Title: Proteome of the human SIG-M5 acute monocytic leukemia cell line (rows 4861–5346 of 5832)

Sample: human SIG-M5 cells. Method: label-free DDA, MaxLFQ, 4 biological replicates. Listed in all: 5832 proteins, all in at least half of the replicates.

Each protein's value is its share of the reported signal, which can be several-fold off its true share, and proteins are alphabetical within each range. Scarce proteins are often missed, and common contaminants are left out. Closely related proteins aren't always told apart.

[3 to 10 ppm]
Mth938 domain-containing protein (AAMDC); Mitochondrial potassium channel ATP-binding subunit (ABCB8); ATP-binding cassette sub-family D member 1 (ABCD1); Acylphosphatase-2 (ACYP2); Adenosine deaminase 2 (ADA2); Arf-GAP with dual PH domain-containing protein 1 (ADAP1); Arf-GAP with GTPase, ANK repeat and PH domain-containing protein 2 (AGAP2); Cytosolic carboxypeptidase 1 (AGTPBP1); Axin interactor, dorsalization-associated protein (AIDA); A-kinase anchor protein 10, mitochondrial (AKAP10); Aldehyde dehydrogenase family 3 member B1 (ALDH3B1); UDP-N-acetylglucosamine transferase subunit ALG13 (ALG13); Alpha-1,3/1,6-mannosyltransferase ALG2 (ALG2); Dolichyl pyrophosphate Man9GlcNAc2 alpha-1,3-glucosyltransferase (ALG6); Alpha-1,2-mannosyltransferase ALG9 (ALG9); Alpha-ketoglutarate-dependent dioxygenase alkB homolog 3 (ALKBH3); N-acetylglucosamine-6-phosphate deacetylase (AMDHD2); Anaphase-promoting complex subunit 10 (ANAPC10).
Ankyrin repeat domain-containing protein 27 (ANKRD27); Ankyrin repeat and SAM domain-containing protein 1A (ANKS1A); AP-4 complex subunit epsilon-1 (AP4E1); AP-5 complex subunit zeta-1 (AP5Z1); Cotranscriptional regulator ARB2A (ARB2A); Rho GTPase-activating protein 19 (ARHGAP19); Rho GTPase-activating protein 26 (ARHGAP26); ARL14 effector protein (ARL14EP); ADP-ribosylation factor-like protein 2-binding protein (ARL2BP); ATPase family AAA domain-containing protein 5 (ATAD5); Cyclic AMP-dependent transcription factor ATF-7 (ATF7); Activating transcription factor 7-interacting protein 1 (ATF7IP); Ubiquitin-like protein ATG12 (ATG12); Sodium/potassium-transporting ATPase subunit alpha-3 (ATP1A3); ATP synthase mitochondrial F1 complex assembly factor 2 (ATPAF2); Serine/threonine-protein kinase ATR (ATR); Transcription regulator protein BACH1 (BACH1); Ubiquitin carboxyl-terminal hydrolase BAP1 (BAP1).
Bromodomain adjacent to zinc finger domain protein 2B (BAZ2B); Bcl-2-binding component 3, isoforms 1/2 (BBC3); B-cell lymphoma/leukemia 10 (BCL10); Bcl-2-like protein 11 (BCL2L11); Breakpoint cluster region protein (BCR); BET1 homolog (BET1); Baculoviral IAP repeat-containing protein 5 (BIRC5); Biogenesis of lysosome-related organelles complex 1 subunit 3 (BLOC1S3); BCL2/adenovirus E1B 19 kDa protein-interacting protein 2 (BNIP2); BolA-like protein 1 (BOLA1); Serine hydrolase BPHL (BPHL); Serine/threonine-protein kinase B-raf (BRAF); Transcription factor IIIB 90 kDa subunit (BRF1); Breast cancer metastasis-suppressor 1 (BRMS1); Protein C10 (C12orf57); Caspase activity and apoptosis inhibitor 1 (CAAP1); CDK2-associated and cullin domain-containing protein 1 (CACUL1); Calcium-binding and coiled-coil domain-containing protein 1 (CALCOCO1).
Caspase recruitment domain-containing protein 16 (CARD16); Caspase recruitment domain-containing protein 6 (CARD6); Caspase recruitment domain-containing protein 9 (CARD9); Carnosine N-methyltransferase (CARNMT1); Caspase-6 (CASP6); Coiled-coil and C2 domain-containing protein 1B (CC2D1B); Coiled-coil domain-containing protein 88B (CCDC88B); Cerebral cavernous malformations 2 protein (CCM2); Cyclin-Y (CCNY); Leukocyte antigen CD37 (CD37); Complement decay-accelerating factor (CD55); Anaphase-promoting complex subunit CDC26 (CDC26); Cell division cycle-associated 7-like protein (CDCA7L); CDK5 regulatory subunit-associated protein 2 (CDK5RAP2); CDKN2AIP N-terminal-like protein (CDKN2AIPNL); Centromere protein H (CENPH); Centromere protein M (CENPM); Centromere protein U (CENPU).
Centrosomal protein of 135 kDa (CEP135); Centrosomal protein of 72 kDa (CEP72); Ceramide synthase 6 (CERS6); Small ribosomal subunit protein mS37 (CHCHD1); Rab proteins geranylgeranyltransferase component A 2 (CHML); Carbohydrate sulfotransferase 14 (CHST14); CLK4-associating serine/arginine rich protein (CLASRP); Dual specificity protein kinase CLK2 (CLK2); Bis(monoacylglycero)phosphate synthase CLN5 (CLN5); UMP-CMP kinase 2, mitochondrial (CMPK2); Calponin-3 (CNN3); CCR4-NOT transcription complex subunit 6-like (CNOT6L); Cytochrome c oxidase assembly factor 5 (COA5); Conserved oligomeric Golgi complex subunit 8 (COG8); COMM domain-containing protein 6 (COMMD6); COMM domain-containing protein 7 (COMMD7); Atypical kinase COQ8B, mitochondrial (COQ8B); Cytochrome c oxidase assembly protein COX11, mitochondrial (COX11).
Cytochrome c oxidase assembly protein COX18, mitochondrial (COX18); Cytochrome c oxidase assembly protein COX19 (COX19); Carboxypeptidase M (CPM); Copine-7 (CPNE7); Probable serine carboxypeptidase CPVL (CPVL); Carnitine O-acetyltransferase (CRAT); DNA-directed RNA polymerase III subunit RPC9 (CRCP); CREB-regulated transcription coactivator 2 (CRTC2); Cystathionine gamma-lyase (CTH); Cytohesin-1 (CYTH1); D-2-hydroxyglutarate dehydrogenase, mitochondrial (D2HGDH); DDB1- and CUL4-associated factor 16 (DCAF16); DENN domain-containing protein 1C (DENND1C); Decreased expression in renal and prostate cancer protein (DERPC); D-glutamate cyclase, mitochondrial (DGLUCY); Dehydrogenase/reductase SDR family member 1 (DHRS1); Probable ATP-dependent RNA helicase DHX35 (DHX35); DIS3-like exonuclease 1 (DIS3L).
DnaJ homolog subfamily C member 15 (DNAJC15); DNA (cytosine-5)-methyltransferase 3A (DNMT3A); Dedicator of cytokinesis protein 5 (DOCK5); Protein DPCD (DPCD); 2-(3-amino-3-carboxypropyl)histidine synthase subunit 1 (DPH1); Diphthine--ammonia ligase (DPH6); Denticleless protein homolog (DTL); Dysbindin (DTNBP1); tRNA-dihydrouridine(20) synthase [NAD(P)+]-like (DUS2); RNA/RNP complex-1-interacting phosphatase (DUSP11); Dynein light chain Tctex-type 1 (DYNLT1); Protein ECT2 (ECT2); Protein EFR3 homolog A (EFR3A); EH domain-binding protein 1 (EHBP1); Very long chain fatty acid elongase 5 (ELOVL5); ER membrane protein complex subunit 4 (EMC4); Endonuclease G, mitochondrial (ENDOG); EGF domain-specific O-linked N-acetylglucosamine transferase (EOGT).
EPM2A-interacting protein 1 (EPM2AIP1); Endoplasmic reticulum aminopeptidase 2 (ERAP2); DNA excision repair protein ERCC-1 (ERCC1); Glutamate-rich protein 1 (ERICH1); Separin (ESPL1); Splicing factor ESS-2 homolog (ESS2); Protein phosphatase EYA3 (EYA3); 40-kDa huntingtin-associated protein (F8A1); Fanconi anemia core complex-associated protein 100 (FAAP100); Fatty acid-binding protein, adipocyte (FABP4); FAST kinase domain-containing protein 3, mitochondrial (FASTKD3); Fibrosin-1-like protein (FBRSL1); F-box/LRR-repeat protein 12 (FBXL12); F-box only protein 3 (FBXO3); F-box/SPRY domain-containing protein 1 (FBXO45); F-box/WD repeat-containing protein 9 (FBXW9); F-BAR and double SH3 domains protein 2 (FCHSD2); FHF complex subunit HOOK interacting protein 2A (FHIP2A).
Fos-related antigen 2 (FOSL2); Folylpolyglutamate synthase, mitochondrial (FPGS); Alpha-(1,3)-fucosyltransferase 4 (FUT4); Galactose-1-phosphate uridylyltransferase (GALT); Gigaxonin (GAN); Growth arrest-specific protein 7 (GAS7); GTP cyclohydrolase 1 feedback regulatory protein (GCHFR); Ganglioside-induced differentiation-associated protein 1 (GDAP1); Ganglioside-induced differentiation-associated protein 2 (GDAP2); Glycine dehydrogenase (decarboxylating), mitochondrial (GLDC); Glycolipid transfer protein (GLTP); Glucocorticoid modulatory element-binding protein 1 (GMEB1); Protein GOLM2 (GOLM2); Glypican-1 (GPC1); G-protein-signaling modulator 3 (GPSM3); General transcription factor IIH subunit 4 (GTF2H4); G2 and S phase-expressed protein 1 (GTSE1); Translation factor GUF1, mitochondrial (GUF1).
CRAL-TRIO domain-containing protein (H7C417); HAUS augmin-like complex subunit 3 (HAUS3); HAUS augmin-like complex subunit 5 (HAUS5); HAUS augmin-like complex subunit 8 (HAUS8); Probable E3 ubiquitin-protein ligase HERC1 (HERC1); Heparan-alpha-glucosaminide N-acetyltransferase (HGSNAT); HIG1 domain family member 1A, mitochondrial (HIGD1A); Adenosine 5'-monophosphoramidase HINT3 (HINT3); Huntingtin-interacting protein 1 (HIP1); Helicase-like transcription factor (HLTF); Heme oxygenase 1 (HMOX1); Iron-sulfur cluster co-chaperone protein HscB (HSCB); 11-beta-hydroxysteroid dehydrogenase 1 (HSD11B1); Inactive hydroxysteroid dehydrogenase-like protein 1 (HSDL1); Interferon-induced 35 kDa protein (IFI35); Pro-interleukin-16 (IL16); Interleukin-6 receptor subunit alpha (IL6R); Inositol monophosphatase 2 (IMPA2).
Inhibitor of growth protein 1 (ING1); Inhibitor of growth protein 5 (ING5); Interleukin-1 receptor-associated kinase 1 (IRAK1); Inositol-tetrakisphosphate 1-kinase (ITPK1); Protein Jumonji (JARID2); Probable JmjC domain-containing histone demethylation protein 2C (JMJD1C); KAT8 regulatory NSL complex subunit 3 (KANSL3); Histone acetyltransferase KAT6A (KAT6A); Kelch repeat and BTB domain-containing protein 8 (KBTBD8); Potassium voltage-gated channel subfamily A member 3 (KCNA3); BTB/POZ domain-containing protein KCTD15 (KCTD15); ER lumen protein-retaining receptor 2 (KDELR2); Lysine-specific histone demethylase 2 (KDM1B); Lysine-specific demethylase 5A (KDM5A); Lysine-specific demethylase 5B (KDM5B); Kinesin light chain 2 (KLC2); Kinesin light chain 4 (KLC4); Krueppel-like factor 13 (KLF13).
Histone-lysine N-methyltransferase 2B (KMT2B); Ragulator complex protein LAMTOR4 (LAMTOR4); Leucine carboxyl methyltransferase 1 (LCMT1); tRNA wybutosine-synthesizing protein 4 (LCMT2); Leukocyte receptor cluster member 9 (LENG9); LETM1 domain-containing protein 1 (LETMD1); Galectin-12 (LGALS12); VIP36-like protein (LMAN2L); Lipoma-preferred partner (LPP); Prolow-density lipoprotein receptor-related protein 1 (LRP1); U6 snRNA-associated Sm-like protein LSm5 (LSM5); LYR motif-containing protein 4 (LYRM4); Macoilin (MACO1); Mitotic spindle assembly checkpoint protein MAD2B (MAD2L2); Mitogen-activated protein kinase kinase kinase 1 (MAP3K1); Mitogen-activated protein kinase kinase kinase 4 (MAP3K4); Mitogen-activated protein kinase kinase kinase kinase 2 (MAP4K2); Mitogen-activated protein kinase kinase kinase kinase 5 (MAP4K5).
Mitogen-activated protein kinase 9 (MAPK9); Methylmalonyl-CoA epimerase, mitochondrial (MCEE); Mapk-regulated corepressor-interacting protein 1 (MCRIP1); Microspherule protein 1 (MCRS1); MTOR-associated protein MEAK7 (MEAK7); Mediator of RNA polymerase II transcription subunit 10 (MED10); Mediator of RNA polymerase II transcription subunit 11 (MED11); Mediator of RNA polymerase II transcription subunit 9 (MED9); Multiple epidermal growth factor-like domains protein 9 (MEGF9); Menin (MEN1); 12S rRNA N(4)-cytidine methyltransferase METTL15 (METTL15); Ribosome assembly protein METTL17, mitochondrial (METTL17); rRNA N(6)-adenosine-methyltransferase METTL5 (METTL5); MAX gene-associated protein (MGA); Methylated-DNA--protein-cysteine methyltransferase (MGMT); E3 ubiquitin-protein ligase MGRN1 (MGRN1); E3 ubiquitin-protein ligase MIB1 (MIB1); MICAL-like protein 1 (MICALL1).
Mitochondrial dynamics protein MIEF1 (MIEF1); Migration and invasion enhancer 1 (MIEN1); MOB kinase activator 2 (MOB2); Adenylyltransferase and sulfurtransferase MOCS3 (MOCS3); Helicase MOV-10 (MOV10); Mitochondrial pyruvate carrier 2 (MPC2); MORF4 family-associated protein 1 (MRFAP1); Large ribosomal subunit protein bL35m (MRPL35); Large ribosomal subunit protein mL51 (MRPL51); Myocardin-related transcription factor A (MRTFA); Male-specific lethal 1 homolog (MSL1); Cytochrome b (MT-CYB); Methylenetetrahydrofolate reductase (NADPH) (MTHFR); Methenyltetrahydrofolate synthase domain-containing protein (MTHFSD); Phosphatidylinositol-3,5-bisphosphate 3-phosphatase MTMR3 (MTMR3); Myotubularin-related protein 9 (MTMR9); Mitochondrial transcription rescue factor 1 (MTRES1); Multivesicular body subunit 12A (MVB12A).
Myeloid-associated differentiation marker (MYADM); Transcriptional activator Myb (MYB); Unconventional myosin-Ie (MYO1E); NEDD4-binding protein 1 (N4BP1); N-alpha-acetyltransferase 38, NatC auxiliary subunit (NAA38); NAD kinase (NADK); Nuclear prelamin A recognition factor (NARF); Next to BRCA1 gene 1 protein (NBR1); Protein NCBP2AS2 (NCBP2AS2); Nuclear receptor coactivator 2 (NCOA2); Protein NDRG2 (NDRG2); E3 ubiquitin-protein ligase NEDD4 (NEDD4); Serine/threonine-protein kinase Nek3 (NEK3); Serine/threonine-protein kinase Nek6 (NEK6); Merlin (NF2); Nuclear factor 1 C-type (NFIC); NF-kappa-B inhibitor epsilon (NFKBIE); Uncharacterized protein NKAPD1 (NKAPD1).
Nucleoside diphosphate kinase, mitochondrial (NME4); Nicotinamide/nicotinic acid mononucleotide adenylyltransferase 1 (NMNAT1); NPC intracellular cholesterol transporter 1 (NPC1); Probable aminopeptidase NPEPL1 (NPEPL1); GATOR1 complex protein NPRL2 (NPRL2); Nuclear receptor subfamily 2 group C member 2 (NR2C2); GTPase NRas (NRAS); Non-structural maintenance of chromosomes element 4 homolog A (NSMCE4A); tRNA (cytosine(72)-C(5))-methyltransferase NSUN6 (NSUN6); 5'-nucleotidase domain-containing protein 3 (NT5DC3); Nucleoporin NUP42 (NUP42); 2-oxoglutarate and iron-dependent oxygenase domain-containing protein 3 (OGFOD3); Origin recognition complex subunit 6 (ORC6); tRNA N6-adenosine threonylcarbamoyltransferase, mitochondrial (OSGEPL1); Paralemmin-1 (PALM); PAN2-PAN3 deadenylation complex catalytic subunit PAN2 (PAN2); Pantothenate kinase 2, mitochondrial (PANK2); Poly [ADP-ribose] polymerase 2 (PARP2).
Probable proline--tRNA ligase, mitochondrial (PARS2); Polycomb group RING finger protein 6 (PCGF6); Phosducin-like protein (PDCL); cGMP-inhibited 3',5'-cyclic phosphodiesterase 3B (PDE3B); Retinal rod rhodopsin-sensitive cGMP 3',5'-cyclic phosphodiesterase subunit delta (PDE6D); [Pyruvate dehydrogenase (acetyl-transferring)] kinase isozyme 3, mitochondrial (PDK3); Peroxisomal targeting signal 1 receptor (PEX5); 6-phosphofructo-2-kinase/fructose-2,6-bisphosphatase 3 (PFKFB3); Lysine-specific demethylase PHF2 (PHF2); PHD finger protein 23 (PHF23); Phytanoyl-CoA dioxygenase, peroxisomal (PHYH); E3 SUMO-protein ligase PIAS4 (PIAS4); Progesterone-induced-blocking factor 1 (PIBF1); GPI ethanolamine phosphate transferase 1 (PIGN); Membrane-associated tyrosine- and threonine-specific cdc2-inhibitory kinase (PKMYT1); Pleckstrin homology domain-containing family F member 2 (PLEKHF2); Polyamine-modulated factor 1 (PMF1); Patatin-like phospholipase domain-containing protein 2 (PNPLA2).
Podocalyxin-like protein 2 (PODXL2); Protein O-glucosyltransferase 2 (POGLUT2); DNA-directed RNA polymerases I, II, and III subunit RPABC4 (POLR2K); E3 ubiquitin-protein ligase PPP1R11 (PPP1R11); Protein phosphatase 1 regulatory subunit 12C (PPP1R12C); PRA1 family protein 2 (PRAF2); Inactive tyrosine-protein kinase PRAG1 (PRAG1); cAMP-dependent protein kinase type II-beta regulatory subunit (PRKAR2B); Serine/threonine-protein kinase D2 (PRKD2); Major prion protein (PRNP); Proline-rich protein 11 (PRR11); Testisin (PRSS21); Proteasome assembly chaperone 3 (PSMG3); Proteasome assembly chaperone 4 (PSMG4); Transcriptional regulator protein Pur-beta (PURB); tRNA pseudouridine(38/39) synthase (PUS3); Peroxisomal membrane protein 2 (PXMP2); Pyridine nucleotide-disulfide oxidoreductase domain-containing protein 1 (PYROXD1).
Ras-related protein Rab-13 (RAB13); Ras-related protein Rab-32 (RAB32); Ras-related protein Rab-4B (RAB4B); Rab-like protein 2B (RABL2B/RABL2A); Ras-related C3 botulinum toxin substrate 3 (RAC3); Cell cycle checkpoint protein RAD1 (RAD1); RAD51-associated protein 1 (RAD51AP1); Helicase ARIP4 (RAD54L2); Ral GTPase-activating protein subunit alpha-2 (RALGAPA2); Ran-binding protein 10 (RANBP10); Ran-binding protein 6 (RANBP6); Probable arginine--tRNA ligase, mitochondrial (RARS2); RNA-binding protein 4B (RBM4B); RNA-binding motif protein, X-linked 2 (RBMX2); Roquin-1 (RC3H1); Reticulophagy regulator 3 (RETREG3); Riboflavin kinase (RFK); Rapamycin-insensitive companion of mTOR (RICTOR).
Antiviral innate immune response receptor RIG-I (RIGI); Serine/threonine-protein kinase RIO3 (RIOK3); Required for meiotic nuclear division protein 1 homolog (RMND1); E3 ubiquitin-protein ligase RNF13 (RNF13); E3 ubiquitin-protein ligase RNF138 (RNF138); E3 ubiquitin-protein ligase RNF169 (RNF169); E3 ubiquitin-protein ligase RNF213 (RNF213); E3 ubiquitin-protein ligase RNF220 (RNF220); E3 ubiquitin-protein ligase RNF31 (RNF31); Retinitis pigmentosa 9 protein (RP9); RPA-interacting protein (RPAIN); Putative RNA polymerase II subunit B1 CTD phosphatase RPAP2 (RPAP2); RNA polymerase I-specific transcription initiation factor RRN3 (RRN3); Retinoic acid receptor RXR-alpha (RXRA); RING1 and YY1-binding protein (RYBP); Secretory carrier-associated membrane protein 4 (SCAMP4); Sterol regulatory element-binding protein cleavage-activating protein (SCAP); Scavenger receptor class A member 5 (SCARA5).
Sodium channel modifier 1 (SCNM1); Syndecan-2 (SDC2); Succinate dehydrogenase assembly factor 3, mitochondrial (SDHAF3); Protein adenylyltransferase SelO, mitochondrial (SELENOO); Thioredoxin reductase-like selenoprotein T (SELENOT); Scm-like with four MBT domains protein 2 (SFMBT2); Small glutamine-rich tetratricopeptide repeat-containing protein beta (SGTB); SIN3-HDAC complex-associated factor (SINHCAF); NAD-dependent protein deacetylase sirtuin-1 (SIRT1); SLAIN motif-containing protein 1 (SLAIN1); Solute carrier family 12 member 9 (SLC12A9); Sialin (SLC17A5); Kidney mitochondrial carrier protein 1 (SLC25A30); Mitochondrial outer membrane protein SLC25A46 (SLC25A46); Zinc transporter 6 (SLC30A6); Zinc transporter 7 (SLC30A7); Solute carrier family 35 member F6 (SLC35F6); Solute carrier organic anion transporter family member 4C1 (SLCO4C1).
Antileukoproteinase (SLPI); Mothers against decapentaplegic homolog 1 (SMAD1); Mothers against decapentaplegic homolog 5 (SMAD5); Essential MCU regulator, mitochondrial (SMDT1); Small integral membrane protein 11 (SMIM11); Sorting nexin-20 (SNX20); Sorting nexin-9 (SNX9); Spindlin interactor and repressor of chromatin-binding protein (SPINDOC); Protein spinster homolog 1 (SPNS1); Signal peptide peptidase-like 2A (SPPL2A); Protein sprouty homolog 4 (SPRY4); SPRY domain-containing protein 7 (SPRYD7); Sulfiredoxin-1 (SRXN1); Stromal interaction molecule 2 (STIM2); Histone-lysine N-methyltransferase SUV39H1 (SUV39H1); Synaptotagmin-like protein 1 (SYTL1); Transcriptional adapter 3 (TADA3); Transcription initiation factor TFIID subunit 12 (TAF12).
TAF5-like RNA polymerase II p300/CBP-associated factor-associated factor 65 kDa subunit 5L (TAF5L); Transcription initiation factor TFIID subunit 7 (TAF7); Protein TASOR 2 (TASOR2); TBC1 domain family member 2B (TBC1D2B); TBC1 domain family member 31 (TBC1D31); Tubulin-specific chaperone cofactor E-like protein (TBCEL); TATA-box-binding protein (TBP/TBPL2); Transcription elongation factor A protein-like 3 (TCEAL3/TCEAL5/TCEAL6); Tudor domain-containing protein 3 (TDRD3); Transcription elongation factor, mitochondrial (TEFM); Telomerase protein component 1 (TEP1); TGF-beta receptor type-1 (TGFBR1); Transforming growth factor-beta receptor-associated protein 1 (TGFBRAP1); THAP domain-containing protein 11 (THAP11); 52 kDa repressor of the inhibitor of the protein kinase (THAP12); Acyl-coenzyme A thioesterase THEM4 (THEM4); Mitochondrial import inner membrane translocase subunit Tim10 B (TIMM10B); Tight junction-associated protein 1 (TJAP1).
TLE family member 5 (TLE5); Serine/threonine-protein kinase tousled-like 1 (TLK1); Toll-like receptor 2 (TLR2); Toll-like receptor 9 (TLR9); Transmembrane protein 128 (TMEM128); Transmembrane protein 160 (TMEM160); Transmembrane protein 201 (TMEM201); Transmembrane protein 230 (TMEM230); Transmembrane protein 256 (TMEM256); Transmembrane protein 41A (TMEM41A); DGAT1/2-independent enzyme synthesizing storage lipids (TMEM68); Transmembrane protein 69 (TMEM69); Transmembrane protein with metallophosphoesterase domain (TMPPE); Tumor necrosis factor alpha-induced protein 3 (TNFAIP3); Mitochondrial import receptor subunit TOM40B (TOMM40L); TNF receptor-associated factor 6 (TRAF6); Trafficking protein particle complex subunit 1 (TRAPPC1); Trafficking protein particle complex subunit 6B (TRAPPC6B).
Transcriptional-regulating factor 1 (TRERF1); Tripartite motif-containing protein 14 (TRIM14); Zinc finger protein RFP (TRIM27); E3 ubiquitin-protein ligase TRIM32 (TRIM32); E3 ubiquitin-protein ligase TRIM38 (TRIM38); Mitochondrial tRNA-specific 2-thiouridylase 1 (TRMU); tRNA selenocysteine 1-associated protein 1 (TRNAU1AP); Transient receptor potential cation channel subfamily V member 2 (TRPV2); tRNA-splicing endonuclease subunit Sen34 (TSEN34); Tetratricopeptide repeat protein 33 (TTC33); Tetratricopeptide repeat protein 39C (TTC39C); Twinfilin-1 (TWF1); Thioredoxin domain-containing protein 15 (TXNDC15); Non-receptor tyrosine-protein kinase TYK2 (TYK2); S-adenosyl-L-methionine-dependent tRNA 4-demethylwyosine synthase TYW1 (TYW1/TYW1B); tRNA wybutosine-synthesizing protein 3 homolog (TYW3); Upstream-binding protein 1 (UBP1); E3 ubiquitin-protein ligase UBR3 (UBR3).
Uridine-cytidine kinase-like 1 (UCKL1); Ceramide glucosyltransferase (UGCG); Ubiquinol-cytochrome c reductase complex assembly factor 4 (UQCC4); Upstream stimulatory factor 2 (USF2); UDP-glucuronic acid decarboxylase 1 (UXS1); Protein UXT (UXT); Vesicle-associated membrane protein 4 (VAMP4); Transcription cofactor vestigial-like protein 4 (VGLL4); Vacuolar ATPase assembly protein VMA12 (VMA12); Syndetin (VPS50); Vacuolar protein sorting-associated protein 8 homolog (VPS8); Vesicle transport through interaction with t-SNAREs homolog 1A (VTI1A); WW domain-binding protein 4 (WBP4); WD repeat and FYVE domain-containing protein 2 (WDFY2); WD repeat-containing protein 41 (WDR41); WD repeat-containing protein 7 (WDR7); E3 ubiquitin-protein ligase XIAP (XIAP); Endoribonuclease YbeY (YBEY).
Protein YIF1B (YIF1B); Protein YIPF3 (YIPF3); YY1-associated protein 1 (YY1AP1); Transcriptional regulator Kaiso (ZBTB33); Protein archease (ZBTB8OS); Palmitoyltransferase ZDHHC20 (ZDHHC20); Palmitoyltransferase ZDHHC3 (ZDHHC3); Zinc finger protein-like 1 (ZFPL1); Abscission/NoCut checkpoint regulator (ZFYVE19); Zinc fingers and homeoboxes protein 1 (ZHX1); Zinc finger protein 385A (ZNF385A); Zinc finger protein 593 (ZNF593); Zinc finger protein 629 (ZNF629); Zinc finger protein 644 (ZNF644); Zinc finger protein 768 (ZNF768); Zinc finger protein 800 (ZNF800); Zinc finger HIT domain-containing protein 3 (ZNHIT3); E3 ubiquitin-protein ligase ZNRF2 (ZNRF2).